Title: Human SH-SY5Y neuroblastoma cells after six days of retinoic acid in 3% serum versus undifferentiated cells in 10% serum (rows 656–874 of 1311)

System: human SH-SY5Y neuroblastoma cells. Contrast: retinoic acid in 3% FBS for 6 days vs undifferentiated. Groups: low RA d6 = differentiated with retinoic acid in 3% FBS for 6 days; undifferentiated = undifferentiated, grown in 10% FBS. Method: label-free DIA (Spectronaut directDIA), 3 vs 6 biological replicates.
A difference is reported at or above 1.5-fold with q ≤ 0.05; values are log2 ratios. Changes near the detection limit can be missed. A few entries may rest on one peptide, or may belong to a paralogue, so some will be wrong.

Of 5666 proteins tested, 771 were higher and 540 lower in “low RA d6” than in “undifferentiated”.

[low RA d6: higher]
Gene	Protein	Log2 ratio	Same direction in
CRAT	Carnitine O-acetyltransferase	+1.2	3/3
GRN	Progranulin	+1.2	3/3
SLC44A2	Choline transporter-like protein 2	+1.2	3/3
ITGB1	Integrin beta-1	+1.2	3/3
GM2A	Ganglioside GM2 activator	+1.2	3/3
GDAP1	Ganglioside-induced differentiation-associated protein 1	+1.2	3/3
PCYOX1L	Prenylcysteine oxidase 1-like	+1.2	3/3
THEM4	Acyl-coenzyme A thioesterase THEM4	+1.2	3/3
RAB8B	Ras-related protein Rab-8B	+1.2	3/3
SLC4A7	Anion exchange protein	+1.2	3/3
SLC25A24	Mitochondrial adenyl nucleotide antiporter SLC25A24	+1.2	3/3
CLN5	Bis(monoacylglycero)phosphate synthase CLN5	+1.2	3/3
CKAP5	Cytoskeleton-associated protein 5	+1.2	3/3
SYNGR3	Synaptogyrin-3	+1.2	3/3
RPP14	Ribonuclease P protein subunit p14	+1.2	3/3
SEMA4C	Semaphorin-4C	+1.2	3/3
SH3BP4	SH3 domain-binding protein 4	+1.2	3/3
MAN2B1	Lysosomal alpha-mannosidase	+1.2	3/3
OTUD6A	OTU domain-containing protein 6A	+1.2	3/3
DCTN5	Dynactin subunit 5	+1.2	3/3
PRXL2A	Peroxiredoxin-like 2A	+1.2	3/3
ZFPL1	Zinc finger protein-like 1	+1.2	3/3
NFKB2	Nuclear factor NF-kappa-B p100 subunit	+1.2	3/3
AUH	Methylglutaconyl-CoA hydratase, mitochondrial	+1.2	3/3
RALGAPB	Ral GTPase-activating protein subunit beta	+1.2	3/3
PLEKHA6	Pleckstrin homology domain-containing family A member 6	+1.2	3/3
SACM1L	Phosphatidylinositol-3-phosphatase SAC1	+1.2	3/3
MTPAP	Poly(A) RNA polymerase, mitochondrial	+1.2	3/3
CLMN	Calmin	+1.2	3/3
A0A8I5KWQ7	FERM domain-containing protein	+1.2	3/3
IRF3	Interferon regulatory factor 3	+1.2	3/3
PGRMC2	Membrane-associated progesterone receptor component 2	+1.2	3/3
PRR11	Proline-rich protein 11	+1.2	3/3
MSH3	DNA mismatch repair protein Msh3	+1.2	3/3
RHOC	Rho-related GTP-binding protein RhoC	+1.1	3/3
EXD2	Exonuclease 3'-5' domain-containing protein 2	+1.1	3/3
TMEM51	Transmembrane protein 51	+1.1	3/3
CD58	Lymphocyte function-associated antigen 3	+1.1	3/3
ING1	Inhibitor of growth protein 1	+1.1	3/3
CERT1	Ceramide transfer protein	+1.1	3/3
CYB5R3	NADH-cytochrome b5 reductase 3	+1.1	3/3
CYC1	Cytochrome c1, heme protein, mitochondrial	+1.1	3/3
ANK2	Ankyrin-2	+1.1	3/3
RAB5B	Ras-related protein Rab-5B	+1.1	3/3
MFGE8	Lactadherin	+1.1	3/3
YIF1B	Protein YIF1B	+1.1	3/3
CTNNA2	Catenin alpha-2	+1.1	3/3
MCC	Colorectal mutant cancer protein	+1.1	3/3
MTDH	Protein LYRIC	+1.1	3/3
CBR4	3-oxoacyl-[acyl-carrier-protein] reductase	+1.1	3/3
COX7A2L	Cytochrome c oxidase subunit 7A2-like, mitochondrial	+1.1	3/3
LRRC4B	Leucine-rich repeat-containing protein 4B	+1.1	3/3
ACAD11	Acyl-CoA dehydrogenase family member 11	+1.1	3/3
B2M	Beta-2-microglobulin	+1.1	3/3
ACSS2	Acetyl-coenzyme A synthetase, cytoplasmic	+1.1	3/3
ATP2B1	Plasma membrane calcium-transporting ATPase 1	+1.1	3/3
ADAM10	Disintegrin and metalloproteinase domain-containing protein 10	+1.1	3/3
SIPA1	Signal-induced proliferation-associated protein 1	+1.1	3/3
KIAA0319L	Dyslexia-associated protein KIAA0319-like protein	+1.1	3/3
GOLM1	Golgi membrane protein 1	+1.1	3/3
STX2	Syntaxin-2	+1.1	3/3
FAM3C	Protein FAM3C	+1.1	3/3
NDUFS4	NADH dehydrogenase [ubiquinone] iron-sulfur protein 4, mitochondrial	+1.1	3/3
ABHD16A	Phosphatidylserine lipase ABHD16A	+1.1	3/3
PRNP	Major prion protein	+1.1	3/3
MANSC1	MANSC domain-containing protein 1	+1.1	3/3
SBF1	Myotubularin-related protein 5	+1.1	3/3
MLEC	Malectin	+1.1	3/3
NT5C3A	Cytosolic 5'-nucleotidase 3A	+1.1	3/3
HSD17B8	(3R)-3-hydroxyacyl-CoA dehydrogenase	+1.1	3/3
DDX51	ATP-dependent RNA helicase DDX51	+1.1	3/3
VPS13A	Intermembrane lipid transfer protein VPS13A	+1.1	3/3
ALDH5A1	Succinate-semialdehyde dehydrogenase, mitochondrial	+1.1	3/3
ODF2	Outer dense fiber protein 2	+1.1	3/3
POR	NADPH--cytochrome P450 reductase	+1.1	3/3
MBOAT7	Membrane-bound acylglycerophosphatidylinositol O-acyltransferase MBOAT7	+1.1	3/3
HK1	Hexokinase-1	+1.1	3/3
LEMD2	LEM domain-containing protein 2	+1.1	3/3
PDE4B	3',5'-cyclic-AMP phosphodiesterase 4B	+1.1	3/3
CFAP20	Cilia- and flagella-associated protein 20	+1.1	3/3
ECH1	Delta(3,5)-Delta(2,4)-dienoyl-CoA isomerase, mitochondrial	+1.1	3/3
THOC2	THO complex subunit 2	+1.1	3/3
ACBD7	Acyl-CoA-binding domain-containing protein 7	+1.1	3/3
VPS52	Vacuolar protein sorting-associated protein 52 homolog	+1.1	3/3
NAPB	Beta-soluble NSF attachment protein	+1.1	3/3
PPP3CC	Serine/threonine-protein phosphatase 2B catalytic subunit gamma isoform	+1.1	3/3
APOOL	MICOS complex subunit MIC27	+1.1	3/3
ASAH1	Acid ceramidase	+1.1	3/3
GPC2	Glypican-2	+1.1	3/3
PRKACA	cAMP-dependent protein kinase catalytic subunit alpha	+1.1	3/3
MIDEAS	Mitotic deacetylase-associated SANT domain protein	+1.0	3/3
SIAE	Sialate O-acetylesterase	+1.0	3/3
NCAM1	Neural cell adhesion molecule 1	+1.0	3/3
SLC25A22	Mitochondrial glutamate carrier 1	+1.0	3/3
ATP6V1G2	V-type proton ATPase subunit G 2	+1.0	3/3
GALE	UDP-glucose 4-epimerase	+1.0	3/3
TBL2	Transducin beta-like protein 2	+1.0	3/3
XKR7	XK-related protein 7	+1.0	3/3
PDS5B	Sister chromatid cohesion protein PDS5 homolog B	+1.0	3/3
ARPC1B	Actin-related protein 2/3 complex subunit 1B	+1.0	3/3
GNAS	Guanine nucleotide-binding protein G(s) subunit alpha isoforms XLas	+1.0	3/3
SFXN3	Sideroflexin-3	+1.0	3/3
MCAM	Cell surface glycoprotein MUC18	+1.0	3/3
NSDHL	Sterol-4-alpha-carboxylate 3-dehydrogenase, decarboxylating	+1.0	3/3
LMAN1	Protein ERGIC-53	+1.0	3/3
ATP8A1	Phospholipid-transporting ATPase IA	+1.0	3/3
SCD	Stearoyl-CoA desaturase	+1.0	3/3
KIF14	Kinesin-like protein KIF14	+1.0	3/3
MTARC1	Mitochondrial amidoxime-reducing component 1	+1.0	3/3

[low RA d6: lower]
Gene	Description	Log2 ratio	Same direction in
CAD	Multifunctional protein CAD	-0.8	3/3
GTF2F1	General transcription factor IIF subunit 1	-0.8	3/3
ZNF330	Zinc finger protein 330	-0.8	3/3
GART	Trifunctional purine biosynthetic protein adenosine-3	-0.8	3/3
RPS21	Small ribosomal subunit protein eS21	-0.8	3/3
CLUH	Clustered mitochondria protein homolog	-0.8	3/3
SLC4A1AP	Kanadaptin	-0.8	3/3
RIOX2	Ribosomal oxygenase 2	-0.8	3/3
ENO1	Alpha-enolase	-0.8	3/3
EIF3E	Eukaryotic translation initiation factor 3 subunit E	-0.8	3/3
UBAP2L	Ubiquitin-associated protein 2-like	-0.8	3/3
RPS13	Small ribosomal subunit protein uS15	-0.8	3/3
EEF2	Elongation factor 2	-0.8	3/3
RPL7A	Large ribosomal subunit protein eL8	-0.8	3/3
RPL3	Large ribosomal subunit protein uL3	-0.8	3/3
COIL	Coilin	-0.8	3/3
NGDN	Neuroguidin	-0.8	3/3
GEMIN2	Gem-associated protein 2	-0.8	3/3
RPS27A	Ubiquitin-ribosomal protein eS31 fusion protein	-0.8	3/3
FAU	Ubiquitin-like FUBI-ribosomal protein eS30 fusion protein	-0.8	3/3
RPL36A	Large ribosomal subunit protein eL42	-0.8	3/3
SMARCC1	SWI/SNF complex subunit SMARCC1	-0.8	3/3
COMMD6	COMM domain-containing protein 6	-0.8	3/3
NCDN	Neurochondrin	-0.8	3/3
RNPS1	RNA-binding protein with serine-rich domain 1	-0.8	3/3
MAN1A1	Mannosyl-oligosaccharide 1,2-alpha-mannosidase IA	-0.8	3/3
ADSL	Adenylosuccinate lyase	-0.8	3/3
TRMT112	Multifunctional methyltransferase subunit TRM112-like protein	-0.8	3/3
PDCD5	Programmed cell death protein 5	-0.8	3/3
LCMT2	tRNA wybutosine-synthesizing protein 4	-0.8	3/3
MMS19	MMS19 nucleotide excision repair protein homolog	-0.8	3/3
KIAA1143	Uncharacterized protein KIAA1143	-0.8	3/3
URB2	Unhealthy ribosome biogenesis protein 2 homolog	-0.8	3/3
DDX47	Probable ATP-dependent RNA helicase DDX47	-0.8	3/3
PDAP1	28 kDa heat- and acid-stable phosphoprotein	-0.8	3/3
FTSJ3	pre-rRNA 2'-O-ribose RNA methyltransferase FTSJ3	-0.8	3/3
ATIC	Bifunctional purine biosynthesis protein ATIC	-0.7	3/3
POLA2	DNA polymerase alpha subunit B	-0.7	3/3
DDX56	Probable ATP-dependent RNA helicase DDX56	-0.7	3/3
TRA2A	Transformer-2 protein homolog alpha	-0.7	3/3
CCDC50	Coiled-coil domain-containing protein 50	-0.7	3/3
DNAJC7	DnaJ homolog subfamily C member 7	-0.7	3/3
RPL18A	Large ribosomal subunit protein eL20	-0.7	3/3
DDX27	Probable ATP-dependent RNA helicase DDX27	-0.7	3/3
EDF1	Endothelial differentiation-related factor 1	-0.7	3/3
C1orf198	Uncharacterized protein C1orf198	-0.7	3/3
RPS26	Small ribosomal subunit protein eS26	-0.7	3/3
RPL5	Large ribosomal subunit protein uL18	-0.7	3/3
LDHB	L-lactate dehydrogenase B chain	-0.7	3/3
KNOP1	Lysine-rich nucleolar protein 1	-0.7	3/3
PEPD	Xaa-Pro dipeptidase	-0.7	3/3
AASDHPPT	L-aminoadipate-semialdehyde dehydrogenase-phosphopantetheinyl transferase	-0.7	3/3
STRAP	Serine-threonine kinase receptor-associated protein	-0.7	3/3
NPM1	Nucleophosmin	-0.7	3/3
TXNL1	Thioredoxin-like protein 1	-0.7	3/3
MTHFD1	C-1-tetrahydrofolate synthase, cytoplasmic	-0.7	3/3
SRP9	Signal recognition particle 9 kDa protein	-0.7	3/3
EIF3F	Eukaryotic translation initiation factor 3 subunit F	-0.7	3/3
JMJD6	Bifunctional arginine demethylase and lysyl-hydroxylase JMJD6	-0.7	3/3
POLR1C	DNA-directed RNA polymerases I and III subunit RPAC1	-0.7	3/3
APRT	Adenine phosphoribosyltransferase	-0.7	3/3
ANP32E	Acidic leucine-rich nuclear phosphoprotein 32 family member E	-0.7	3/3
AHSA1	Activator of 90 kDa heat shock protein ATPase homolog 1	-0.7	3/3
NCL	Nucleolin	-0.7	3/3
DNTTIP2	Deoxynucleotidyltransferase terminal-interacting protein 2	-0.7	3/3
SPTBN2	Spectrin beta chain, non-erythrocytic 2	-0.7	3/3
RPL28	Large ribosomal subunit protein eL28	-0.7	3/3
WDR43	WD repeat-containing protein 43	-0.7	3/3
NCAPH	Condensin complex subunit 2	-0.7	3/3
RPL29	Large ribosomal subunit protein eL29	-0.7	3/3
PFAS	Phosphoribosylformylglycinamidine synthase	-0.7	3/3
PALS2	Protein PALS2	-0.7	3/3
BABAM2	BRISC and BRCA1-A complex member 2	-0.7	3/3
TKFC	Triokinase/FMN cyclase	-0.7	3/3
TYMS	Thymidylate synthase	-0.7	3/3
TADA1	Transcriptional adapter 1	-0.7	3/3
SLC29A1	Equilibrative nucleoside transporter 1	-0.7	3/3
ORC4	Origin recognition complex subunit 4	-0.7	3/3
MAX	Protein max	-0.7	3/3
EIF3B	Eukaryotic translation initiation factor 3 subunit B	-0.7	3/3
NCAPG	Condensin complex subunit 3	-0.7	3/3
USP13	Ubiquitin carboxyl-terminal hydrolase 13	-0.7	3/3
PTPN11	Tyrosine-protein phosphatase non-receptor type 11	-0.7	3/3
BTF3	Transcription factor BTF3	-0.7	3/3
RPLP2	Large ribosomal subunit protein P2	-0.7	3/3
EIF1AX	Eukaryotic translation initiation factor 1A, X-chromosomal	-0.7	3/3
NUDC	Nuclear migration protein nudC	-0.7	3/3
RPS12	Small ribosomal subunit protein eS12	-0.7	3/3
CSNK2A1	Casein kinase II subunit alpha	-0.7	3/3
MPHOSPH10	U3 small nucleolar ribonucleoprotein protein MPP10	-0.7	3/3
PCM1	Pericentriolar material 1 protein	-0.7	3/3
NAA10	N-alpha-acetyltransferase 10	-0.7	3/3
PFDN2	Prefoldin subunit 2	-0.7	3/3
GIGYF2	GRB10-interacting GYF protein 2	-0.7	3/3
COPS8	COP9 signalosome complex subunit 8	-0.7	3/3
CMPK1	UMP-CMP kinase	-0.7	3/3
EMG1	Ribosomal RNA small subunit methyltransferase NEP1	-0.7	3/3
HMGB3	High mobility group protein B3	-0.7	3/3
CIAPIN1	Anamorsin	-0.7	3/3
PDLIM5	PDZ and LIM domain protein 5	-0.7	3/3
RCC2	Protein RCC2	-0.7	3/3
MIF	Macrophage migration inhibitory factor	-0.7	3/3
EIF6	Eukaryotic translation initiation factor 6	-0.7	3/3
HSP90AB1	Heat shock protein HSP 90-beta	-0.7	3/3
EIF4E	Eukaryotic translation initiation factor 4E	-0.7	3/3
HMGB2	High mobility group protein B2	-0.7	3/3
PHAX	Phosphorylated adapter RNA export protein	-0.7	3/3
FAM114A2	Protein FAM114A2	-0.7	3/3
GLRX3	Glutaredoxin-3	-0.7	3/3
RWDD4	RWD domain-containing protein 4	-0.7	3/3